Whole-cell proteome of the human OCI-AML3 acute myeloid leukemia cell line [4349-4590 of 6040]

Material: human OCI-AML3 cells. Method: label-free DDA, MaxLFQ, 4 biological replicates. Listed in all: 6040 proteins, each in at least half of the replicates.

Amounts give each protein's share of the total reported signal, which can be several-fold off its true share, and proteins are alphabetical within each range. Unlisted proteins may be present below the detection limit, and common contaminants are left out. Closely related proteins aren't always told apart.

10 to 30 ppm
Mth938 domain-containing protein (AAMDC) [Q9H7C9]; ATP-binding cassette sub-family C member 4 (ABCC4) [O15439]; Isobutyryl-CoA dehydrogenase, mitochondrial (ACAD8) [Q9UKU7]; Short-chain specific acyl-CoA dehydrogenase, mitochondrial (ACADS) [P16219]; Acyl-CoA-binding domain-containing protein 5 (ACBD5) [Q5T8D3]; Medium-chain acyl-CoA ligase ACSF2, mitochondrial (ACSF2) [Q96CM8]; Acetyl-coenzyme A synthetase, cytoplasmic (ACSS2) [Q9NR19]; Aftiphilin (AFTPH) [Q6ULP2]; Arf-GAP with GTPase, ANK repeat and PH domain-containing protein 3 (AGAP3) [Q96P47]; Protein argonaute-1 (AGO1) [Q9UL18]; Cytosolic carboxypeptidase 1 (AGTPBP1) [Q9UPW5]; 5-aminolevulinate synthase, non-specific, mitochondrial (ALAS1) [P13196]; Ankyrin-2 (ANK2) [Q01484]; Ankyrin repeat and MYND domain-containing protein 2 (ANKMY2) [Q8IV38]; Ankyrin repeat domain-containing protein 13A (ANKRD13A) [Q8IZ07]; Ankyrin repeat and SAM domain-containing protein 1A (ANKS1A) [Q92625]; Rho GTPase-activating protein 27 (ARHGAP27) [Q6ZUM4]; ADP-ribosylation factor-like protein 8A (ARL8A) [Q96BM9].
Armadillo-like helical domain-containing protein 3 (ARMH3) [Q5T2E6]; Autophagy-related protein 13 (ATG13) [O75143]; Autophagy protein 5 (ATG5) [Q9H1Y0]; Phospholipid-transporting ATPase IH (ATP11A) [P98196]; Galactosylgalactosylxylosylprotein 3-beta-glucuronosyltransferase 3 (B3GAT3) [O94766]; N-acetyllactosaminide beta-1,3-N-acetylglucosaminyltransferase 2 (B3GNT2) [Q9NY97]; Bcl-2-binding component 3, isoforms 1/2 (BBC3) [Q9BXH1]; Bridge-like lipid transfer protein family member 3A (BLTP3A) [Q6BDS2]; Calcineurin-binding protein cabin-1 (CABIN1) [Q9Y6J0]; Calcium/calmodulin-dependent protein kinase type 1D (CAMK1D) [Q8IU85]; Protein CBFA2T2 (CBFA2T2) [O43439]; Coiled-coil domain-containing protein 134 (CCDC134) [Q9H6E4]; Coiled-coil domain-containing protein 90B, mitochondrial (CCDC90B) [Q9GZT6]; Coiled-coil domain-containing protein 97 (CCDC97) [Q96F63]; G2/mitotic-specific cyclin-B2 (CCNB2) [O95067]; Cyclin-H (CCNH) [P51946]; Antigen-presenting glycoprotein CD1d (CD1D) [P15813]; Leukocyte antigen CD37 (CD37) [P11049].
Ubiquitin-conjugating enzyme E2 R1 (CDC34) [P49427]; Cdc42 effector protein 3 (CDC42EP3) [Q9UKI2]; Centromere protein H (CENPH) [Q9H3R5]; Centrosomal protein of 128 kDa (CEP128) [Q6ZU80]; Choline/ethanolaminephosphotransferase 1 (CEPT1) [Q9Y6K0]; Centrin-3 (CETN3) [O15182]; Cilia- and flagella-associated protein 298 (CFAP298) [P57076]; Cell growth regulator with EF hand domain protein 1 (CGREF1) [Q99674]; Charged multivesicular body protein 2b (CHMP2B) [Q9UQN3]; Cytosolic iron-sulfur assembly component 2A (CIAO2A) [Q9H5X1]; Cyclin-dependent kinases regulatory subunit 2 (CKS2) [P33552]; Chloride channel CLIC-like protein 1 (CLCC1) [Q96S66]; Calmegin (CLGN) [O14967]; Conserved oligomeric Golgi complex subunit 1 (COG1) [Q8WTW3]; Ubiquinone biosynthesis O-methyltransferase, mitochondrial (COQ3) [Q9NZJ6]; Cytochrome c oxidase subunit 8A, mitochondrial (COX8A) [P10176]; Cytoplasmic tRNA 2-thiolation protein 1 (CTU1) [Q7Z7A3]; CYFIP-related Rac1 interactor A (CYRIA) [Q9H0Q0].
Diacylglycerol lipase-beta (DAGLB) [Q8NCG7]; m7GpppN-mRNA hydrolase (DCP2) [Q8IU60]; Dynamin-binding protein (DNMBP) [Q6XZF7]; DNA (cytosine-5)-methyltransferase 3A (DNMT3A) [Q9Y6K1]; UDP-N-acetylglucosamine--dolichyl-phosphate N-acetylglucosaminephosphotransferase (DPAGT1) [Q9H3H5]; Ribonuclease 3 (DROSHA) [Q9NRR4]; Dynein light chain Tctex-type 1 (DYNLT1) [P63172]; Protein EFR3 homolog A (EFR3A) [Q14156]; Probable RNA-binding protein EIF1AD (EIF1AD) [Q8N9N8]; Endonuclease G, mitochondrial (ENDOG) [Q14249]; Histone acetyltransferase p300 (EP300) [Q09472]; Endoplasmic reticulum-Golgi intermediate compartment protein 2 (ERGIC2) [Q96RQ1]; Endoplasmic reticulum lectin 1 (ERLEC1) [Q96DZ1]; Protein EVI2B (EVI2B) [P34910]; Oxaloacetate tautomerase FAHD1, mitochondrial (FAHD1) [Q6P587]; Glycosaminoglycan xylosylkinase (FAM20B) [O75063]; Protein FAM210A (FAM210A) [Q96ND0]; Tumor necrosis factor receptor superfamily member 6 (FAS) [P25445].
FGFR1 oncogene partner 2 (FGFR1OP2) [Q9NVK5]; Folliculin (FLCN) [Q8NFG4]; Forkhead box protein J3 (FOXJ3) [Q9UPW0]; Plasma alpha-L-fucosidase (FUCA2) [Q9BTY2]; FUN14 domain-containing protein 2 (FUNDC2) [Q9BWH2]; UAP56-interacting factor (FYTTD1) [Q96QD9]; N-acetylgalactosamine-6-sulfatase (GALNS) [P34059]; GRIP and coiled-coil domain-containing protein 1 (GCC1) [Q96CN9]; Glycerol kinase (GK/GK3) [P32189]; Glutamine synthetase (GLUL) [P15104]; Golgi phosphoprotein 3-like (GOLPH3L) [Q9H4A5]; EKC/KEOPS complex subunit GON7 (GON7) [Q9BXV9]; Glycerol-3-phosphate acyltransferase 4 (GPAT4) [Q86UL3]; Genetic suppressor element 1 (GSE1) [Q14687]; Glycogen synthase kinase-3 alpha (GSK3A) [P49840]; Transcription factor IIIA (GTF3A) [Q92664]; G2 and S phase-expressed protein 1 (GTSE1) [Q9NYZ3]; HAUS augmin-like complex subunit 4 (HAUS4) [Q9H6D7].
Probable E3 ubiquitin-protein ligase HECTD4 (HECTD4) [Q9Y4D8]; Hypoxia-inducible factor 1-alpha inhibitor (HIF1AN) [Q9NWT6]; Protein HIRA (HIRA) [P54198]; Hexokinase-3 (HK3) [P52790]; 4-hydroxyphenylpyruvate dioxygenase-like protein (HPDL) [Q96IR7]; Heparanase (HPSE) [Q9Y251]; Immediate early response 3-interacting protein 1 (IER3IP1) [Q9Y5U9]; Inhibitor of growth protein 5 (ING5) [Q8WYH8]; Integrator complex subunit 10 (INTS10) [Q9NVR2]; Integrator complex subunit 12 (INTS12) [Q96CB8]; Integrator complex subunit 8 (INTS8) [Q75QN2]; Iron-sulfur cluster assembly 2 homolog, mitochondrial (ISCA2) [Q86U28]; Histone acetyltransferase KAT2A (KAT2A) [Q92830]; Katanin p60 ATPase-containing subunit A1 (KATNA1) [O75449]; Outer kinetochore KNL1 complex subunit KNL1 (KNL1) [Q8NG31]; Leucine carboxyl methyltransferase 1 (LCMT1) [Q9UIC8]; LIM domain only protein 7 (LMO7) [Q8WWI1]; Leucine-rich repeat-containing protein 57 (LRRC57) [Q8N9N7].
Mitogen-activated protein kinase kinase kinase 20 (MAP3K20) [Q9NYL2]; MAP/microtubule affinity-regulating kinase 3 (MARK3) [P27448]; Malonyl-CoA-acyl carrier protein transacylase, mitochondrial (MCAT) [Q8IVS2]; Mediator of RNA polymerase II transcription subunit 20 (MED20) [Q9H944]; Mediator of RNA polymerase II transcription subunit 24 (MED24) [O75448]; Mediator of RNA polymerase II transcription subunit 25 (MED25) [Q71SY5]; Mediator of RNA polymerase II transcription subunit 4 (MED4) [Q9NPJ6]; MICAL-like protein 2 (MICALL2) [Q8IY33]; Large ribosomal subunit protein uL22m (MRPL22) [Q9NWU5]; Large ribosomal subunit protein bL33m (MRPL33) [O75394]; Large ribosomal subunit protein mL55 (MRPL55) [Q7Z7F7]; Myocardin-related transcription factor A (MRTFA) [Q969V6]; Cytochrome b (MT-CYB) [P00156]; 5-formyltetrahydrofolate cyclo-ligase (MTHFS) [P49914]; Phosphatidylinositol-3,5-bisphosphate 3-phosphatase MTMR14 (MTMR14) [Q8NCE2]; Myeloid-associated differentiation marker (MYADM) [Q96S97]; N-alpha-acetyltransferase 35, NatC auxiliary subunit (NAA35) [Q5VZE5]; ATP-dependent (S)-NAD(P)H-hydrate dehydratase (NAXD) [Q8IW45].
NCK-interacting protein with SH3 domain (NCKIPSD) [Q9NZQ3]; Nuclear receptor coactivator 2 (NCOA2) [Q15596]; NADH dehydrogenase [ubiquinone] 1 alpha subcomplex subunit 11 (NDUFA11) [Q86Y39]; NADH dehydrogenase [ubiquinone] 1 subunit C1, mitochondrial (NDUFC1) [O43677]; Nuclear factor 1 C-type (NFIC) [P08651]; NF-kappa-B inhibitor epsilon (NFKBIE) [O00221]; Nuclear factor related to kappa-B-binding protein (NFRKB) [Q6P4R8]; Nocturnin (NOCT) [Q9UK39]; Probable aminopeptidase NPEPL1 (NPEPL1) [Q8NDH3]; Ribosyldihydronicotinamide dehydrogenase [quinone] (NQO2) [P16083]; Nuclear receptor 2C2-associated protein (NR2C2AP) [Q86WQ0]; Non-structural maintenance of chromosomes element 1 homolog (NSMCE1) [Q8WV22]; Non-structural maintenance of chromosomes element 3 homolog (NSMCE3) [Q96MG7]; 8-oxo-dGDP phosphatase NUDT18 (NUDT18) [Q6ZVK8]; Protein kinase C and casein kinase substrate in neurons protein 3 (PACSIN3) [Q9UKS6]; Paladin (PALD1) [Q9ULE6]; Protein mono-ADP-ribosyltransferase PARP4 (PARP4) [Q9UKK3]; POZ-, AT hook-, and zinc finger-containing protein 1 (PATZ1) [Q9HBE1].
[Pyruvate dehydrogenase (acetyl-transferring)] kinase isozyme 3, mitochondrial (PDK3) [Q15120]; 3-phosphoinositide-dependent protein kinase 1 (PDPK1/PDPK2P) [O15530]; Pyroglutamyl-peptidase 1 (PGPEP1) [Q9NXJ5]; Polyhomeotic-like protein 2 (PHC2) [Q8IXK0]; Lysine-specific demethylase PHF2 (PHF2) [O75151]; Phosphorylase b kinase regulatory subunit alpha, liver isoform (PHKA2) [P46019]; Phosphorylase b kinase gamma catalytic chain, liver/testis isoform (PHKG2) [P15735]; GPI ethanolamine phosphate transferase 2, catalytic subunit (PIGG) [Q5H8A4]; Phosphatidylinositol 4-phosphate 3-kinase C2 domain-containing subunit alpha (PIK3C2A) [O00443]; Phosphatidylserine decarboxylase proenzyme, mitochondrial (PISD) [Q9UG56]; Pleckstrin homology domain-containing family A member 2 (PLEKHA2) [Q9HB19]; Proteolipid protein 2 (PLP2) [Q04941]; Polyamine-modulated factor 1 (PMF1) [Q6P1K2]; Patatin-like phospholipase domain-containing protein 6 (PNPLA6) [Q8IY17]; DNA-directed RNA polymerase III subunit RPC4 (POLR3D) [P05423]; Liprin-alpha-2 (PPFIA2) [O75334]; Serine/threonine-protein kinase D2 (PRKD2) [Q9BZL6]; Protein arginine N-methyltransferase 7 (PRMT7) [Q9NVM4].
Prostaglandin reductase 2 (PTGR2) [Q8N8N7]; Prostaglandin reductase 3 (PTGR3) [Q8N4Q0]; Transcriptional regulator protein Pur-beta (PURB) [Q96QR8]; Glutamyl-tRNA(Gln) amidotransferase subunit A, mitochondrial (QRSL1) [Q9H0R6]; Sulfhydryl oxidase 2 (QSOX2) [Q6ZRP7]; R3H domain-containing protein 1 (R3HDM1) [Q15032]; Ras-related protein Rab-37 (RAB37) [Q96AX2]; Ras-related protein Rab-8A (RAB8A) [P61006]; Rab9 effector protein with kelch motifs (RABEPK) [Q7Z6M1]; RalA-binding protein 1 (RALBP1) [Q15311]; Ribosomal biogenesis factor (RBIS) [Q8N0T1]; REST corepressor 3 (RCOR3) [Q9P2K3]; ATP-dependent DNA helicase Q4 (RECQL4) [O94761]; Putative RNA polymerase II subunit B1 CTD phosphatase RPAP2 (RPAP2) [Q8IXW5]; Mitochondrial mRNA pseudouridine synthase RPUSD3 (RPUSD3) [Q6P087]; Pseudouridylate synthase RPUSD4, mitochondrial (RPUSD4) [Q96CM3]; Ribonucleoside-diphosphate reductase subunit M2 B (RRM2B) [Q7LG56]; Ribosomal RNA processing protein 36 homolog (RRP36) [Q96EU6].
Serine/Arginine-related protein 53 (RSRC1) [Q96IZ7]; Runt-related transcription factor 1 (RUNX1) [Q01196]; RUS family member 1 (RUSF1) [Q96GQ5]; Sterile alpha motif domain-containing protein 9 (SAMD9) [Q5K651]; Semaphorin-4A (SEMA4A) [Q9H3S1]; SH3 domain-binding protein 5-like (SH3BP5L) [Q7L8J4]; Sialic acid-binding Ig-like lectin 7 (SIGLEC7) [Q9Y286]; Signal-induced proliferation-associated 1-like protein 1 (SIPA1L1) [O43166]; Mitochondrial ornithine transporter 1 (SLC25A15) [Q9Y619]; Long-chain fatty acid transport protein 4 (SLC27A4) [Q6P1M0]; Zinc transporter ZIP10 (SLC39A10) [Q9ULF5]; Schlafen family member 11 (SLFN11) [Q7Z7L1]; Mothers against decapentaplegic homolog 1 (SMAD1) [Q15797]; Histone-lysine N-methyltransferase SMYD3 (SMYD3) [Q9H7B4]; Smad nuclear-interacting protein 1 (SNIP1) [Q8TAD8]; Syntaxin-6 (STX6) [O43752]; Small ubiquitin-related modifier 3 (SUMO3) [P55854]; Transcription initiation factor TFIID subunit 10 (TAF10) [Q12962].
Transcription initiation factor TFIID subunit 2 (TAF2) [Q6P1X5]; TRAF family member-associated NF-kappa-B activator (TANK) [Q92844]; Tubulin-specific chaperone C (TBCC) [Q15814]; Dimethyladenosine transferase 1, mitochondrial (TFB1M) [Q8WVM0]; Trimethylguanosine synthase (TGS1) [Q96RS0]; Tight junction-associated protein 1 (TJAP1) [Q5JTD0]; Tropomyosin alpha-1 chain (TPM1) [P09493]; Thiopurine S-methyltransferase (TPMT) [P51580]; Trafficking protein particle complex subunit 4 (TRAPPC4) [Q9Y296]; Trafficking protein particle complex subunit 9 (TRAPPC9) [Q96Q05]; tRNA (guanine(10)-N(2))-methyltransferase TRMT11 (TRMT11) [Q7Z4G4]; U5 small nuclear ribonucleoprotein TSSC4 (TSSC4) [Q9Y5U2]; Tetratricopeptide repeat protein 5 (TTC5) [Q8N0Z6]; TELO2-interacting protein 2 (TTI2) [Q6NXR4]; Tubulin alpha-8 chain (TUBA8) [Q9NY65]; TYRO protein tyrosine kinase-binding protein (TYROBP) [O43914]; Ubiquitin-associated domain-containing protein 1 (UBAC1) [Q9BSL1]; Ubiquitin/ISG15-conjugating enzyme E2 L6 (UBE2L6) [O14933].
Ubiquilin-2 (UBQLN2) [Q9UHD9]; Ubiquinol-cytochrome c reductase complex assembly factor 1 (UQCC1) [Q9NVA1]; UV radiation resistance-associated gene protein (UVRAG) [Q9P2Y5]; Protein UXT (UXT) [Q9UBK9]; Vacuole membrane protein 1 (VMP1) [Q96GC9]; Vacuolar protein sorting-associated protein 37A (VPS37A) [Q8NEZ2]; Vacuolar protein sorting-associated protein 37B (VPS37B) [Q9H9H4]; Vacuolar protein sorting-associated protein 41 homolog (VPS41) [P49754]; WASH complex subunit 3 (WASHC3) [Q9Y3C0]; Protein YIPF5 (YIPF5) [Q969M3]; Threonylcarbamoyl-AMP synthase (YRDC) [Q86U90]; YY1-associated protein 1 (YY1AP1) [Q9H869]; Zinc finger CCCH domain-containing protein 7B (ZC3H7B) [Q9UGR2]; Zinc finger CCHC domain-containing protein 3 (ZCCHC3) [Q9NUD5]; Zinc finger CCHC domain-containing protein 9 (ZCCHC9) [Q8N567]; Palmitoyltransferase ZDHHC3 (ZDHHC3) [Q9NYG2]; Palmitoyltransferase ZDHHC5 (ZDHHC5) [Q9C0B5]; AN1-type zinc finger protein 5 (ZFAND5) [O76080].
AN1-type zinc finger protein 6 (ZFAND6) [Q6FIF0]; Zinc finger protein 318 (ZNF318) [Q5VUA4]; Zinc finger protein 512B (ZNF512B) [Q96KM6]; Zinc finger protein 574 (ZNF574) [Q6ZN55]; Zinc finger protein 592 (ZNF592) [Q92610]; Zinc finger protein 800 (ZNF800) [Q2TB10]; Zinc finger protein 830 (ZNF830) [Q96NB3]; NFX1-type zinc finger-containing protein 1 (ZNFX1) [Q9P2E3].